Rattus norvegicus Kiaa1671 KIAA1671 homolog [A0A0G2JZ88]

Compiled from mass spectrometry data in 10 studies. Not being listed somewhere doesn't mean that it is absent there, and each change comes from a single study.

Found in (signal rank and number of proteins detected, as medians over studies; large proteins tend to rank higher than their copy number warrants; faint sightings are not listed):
spinal cord: rank 2100 of 7100 (1 study)
hippocampus: rank 1900 of 5600 (5 studies, 1400 to 2800)
bone marrow mesenchymal stromal cells: rank 2900 of 7300 (1 study)
medial prefrontal cortex: rank 2600 of 4500 (1 study)
medial amygdala: rank 3100 of 4500 (1 study)
INS-1E cells: rank 5900 of 10000 (1 study)

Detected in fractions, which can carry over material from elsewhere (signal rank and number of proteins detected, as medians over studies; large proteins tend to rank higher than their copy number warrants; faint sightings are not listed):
INS-1E cells, nucleus: rank 1500 of 9300 (1 study)

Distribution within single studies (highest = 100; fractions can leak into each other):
fractions of INS-1E cells: nucleus 100, whole 8, membranes 6

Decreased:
NHE6 knockout vs wild type — hippocampus of 8.5-month-old male rats — 1.5× (n=7)
pharmacoresistant epilepsy vs naive control — hippocampus of adult rats — 1.6× (n=3)
3 h after oleic acid vs before treatment — lung tissue of rats — 1.8× (n=3)

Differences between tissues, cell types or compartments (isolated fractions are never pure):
nucleus vs total lysate — Rattus norvegicus INS-1E cells — 12× higher (n=3)